== Mannosyl-oligosaccharide glucosidase (gh63-1), Neurospora crassa [V5IM04] ==

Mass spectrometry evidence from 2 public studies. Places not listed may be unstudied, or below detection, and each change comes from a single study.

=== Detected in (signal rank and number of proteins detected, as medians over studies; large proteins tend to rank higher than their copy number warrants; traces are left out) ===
mycelium — rank 480 of 3600 (1 study)
conidia — rank 720 of 3600 (1 study)
cultured cells — rank 1700 of 2800 (1 study)